## XK (Endoplasmic reticulum membrane adapter protein XK) in Homo sapiens

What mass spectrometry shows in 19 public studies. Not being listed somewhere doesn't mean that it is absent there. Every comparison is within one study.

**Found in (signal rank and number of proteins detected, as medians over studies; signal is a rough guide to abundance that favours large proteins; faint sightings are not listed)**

  blood: #280 of 3400 (1 study)
  infected red blood cells (Plasmodium falciparum with Homo sapiens): #220 of 1900 (1 study)
  red blood cells: #620 of 930 (1 study)
  blood platelets: #2400 of 4100 (1 study)
  peripheral blood mononuclear cells: #4100 of 6300 (1 study)
  prefrontal cortex: #4800 of 8500 (1 study)
  K562 cells: #5200 of 7700 (5 studies, 2100 to 5600)

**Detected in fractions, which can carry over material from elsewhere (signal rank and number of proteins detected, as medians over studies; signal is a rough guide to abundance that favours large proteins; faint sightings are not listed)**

  red blood cells, membranes: #130 of 1100 (1 study)

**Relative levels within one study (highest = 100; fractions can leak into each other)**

  COG-LL-402h cells 100, KARPAS-45 cells 95, Kasumi-2 cells 95, LC4-1 cells 64, down to REH cells 6
  stromal vascular fraction 100
  MOLM-16 cells 100, K562 cells 37

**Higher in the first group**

  FACS-sorted erythroid cells from in vitro differentiation of human CD34+ hematopoietic stem and progenitor cells | late basophilic stage vs proerythroblast/early basophilic stage | 1.7× (n=4)
  erythrocyte membrane vesicles from human donor erythrocytes, purified by ultracentrifugation on a citrate cushion | blood frozen at -80 °C for 21 days vs fresh, ultracentrifuged vesicles | quantified only in purified EMVs, frozen (n=3)
  tissue-engineered human veins | reconditioning with whole blood vs decellularized | 4.3× (n=15)

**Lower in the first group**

  human PaTu-8902 pancreatic cancer cells | 5 uM brequinar (7 days) vs DMSO | 1.4× (n=3)
  human SW620 colorectal adenocarcinoma cells vs human SW480 colorectal adenocarcinoma cells | SW620 vs SW480 cells | 2.7× (n=3)

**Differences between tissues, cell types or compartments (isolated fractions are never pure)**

  Homo sapiens | whole adipose tissue vs stromal vascular fraction | quantified only in Stromal vascular fraction (n=7)